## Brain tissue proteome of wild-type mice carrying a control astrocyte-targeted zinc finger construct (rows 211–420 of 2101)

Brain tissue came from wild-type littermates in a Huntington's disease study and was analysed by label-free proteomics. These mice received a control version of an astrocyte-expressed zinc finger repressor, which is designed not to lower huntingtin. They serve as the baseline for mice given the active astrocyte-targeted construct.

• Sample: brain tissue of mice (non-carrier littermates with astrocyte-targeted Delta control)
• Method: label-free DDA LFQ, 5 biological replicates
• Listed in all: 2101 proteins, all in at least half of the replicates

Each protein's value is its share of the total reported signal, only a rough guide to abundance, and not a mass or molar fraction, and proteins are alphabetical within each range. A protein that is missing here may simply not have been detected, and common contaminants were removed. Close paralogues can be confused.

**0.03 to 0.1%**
• Aars1
• Abat
• Abi1
• Acot7
• Actn2
• Add1
• Ak1
• Akap5
• Aldh5a1
• Ap2a1
• Ap2a2
• Ap2b1
• Arf1
• Arpc3
• Atcay
• Atp1a1
• Atp1b2
• Atp5me
• Atp5pd
• Atp6v0d1
• Atp6v1g2
• Atp6v1h
• Bcas1
• C1qbp
• Ca2
• Cacybp
• Cadm2
• Calb1
• Camkv
• Caprin1
• Capza2
• Capzb
• Cbr1
• Cct2
• Cct6a
• Cd81
• Cdc42
• Cend1
• Cep170
• Cldn11
• Cmpk1
• Cntn1
• Coro1c
• Cox5b
• Cox6a1
• Cox6b1
• Crym
• Csde1
• Csnk2a1
• Cst3
• Dctn2
• Ddx5
• Dlg1
• Dlg3
• Dlst
• Dnaja1
• Dnaja2
• Dpysl3
• Dpysl5
• Dstn
• Echs1
• Efhd2
• Epdr1
• Fabp3
• Fkbp1a
• Gatd3
• Gnai2
• Gng7
• Gpm6b
• Gsn
• Gstm1
• Gstp1
• H1-4
• H3c1/H3-3a/H3-5/…
• H4c1
• Hbb-b2
• Hip1r
• Hk1
• Hnrnpa0
• Hnrnpd
• Hnrnph1
• Hnrnpl
• Hpca
• Hsp90ab1
• Hspa12a
• Hspa4
• Idh1
• Idh3g
• Immt
• Lasp1
• Lmna
• Lmnb2
• Lrpap1
• Mag
• Map6
• Mapre3
• Mog
• Mt3
• Mtco2
• Myh10
• Nap1l1
• Nap1l4
• Napb
• Napg
• Ncan
• Ncdn
• Ndufa4
• Ndufa6
• Ndufa8
• Ndufs8
• Ndufv1
• Nfasc
• Nme2
• Nono
• Npm1
• Nudc
• Nufip2
• Ola1
• Otub1
• Pacsin2
• Pafah1b2
• Pclo
• Pde1b
• Pebp1
• Pfkm
• Pfkp
• Phactr1
• Phb2
• Phf24
• Phyhip
• Plcb1
• Ppid
• Ppp1r9b
• Ppp2ca
• Ppp2r1a
• Ppp2r2a
• Prdx3
• Prdx5
• Prkar2b
• Prkcb
• Prkcsh
• Prune1
• Psd3
• Psma1
• Psma5
• Psma6
• Psmb6
• Psmc4
• Psmc5
• Ptms
• Purb
• Qdpr
• Rab3a
• Rab6a
• Rac1
• Rph3a
• Rpl13
• Rpl21
• Rpl26
• Rpl29
• Rpl32
• Rpl35
• Rpl36a
• Rpl6
• Rpl8
• Rps14
• Rps25
• Rps27a/Ubc/Ubb/…
• Rps6
• Rps8
• S100b
• Safb
• Septin2
• Septin4
• Septin6
• Septin8
• Set
• Sh3glb2
• Shank3
• Sirpa
• Sirt2
• Snap91
• Sncb
• Snrnp70
• Srr
• Srsf3
• Stoml2
• Stx1a
• Sub1
• Sucla2
• Sugt1
• Sv2a
• Syngap1
• Syp
• Syt1
• Taldo1
• Tbcb
• Tf
• Thrap3
• Tmod2
• Tnr
• Tpm3
• Tra2b
• Ube2n
• Usp5
• Vdac2
• Vsnl1
• Wasf1
• Wdr1
• Wdr37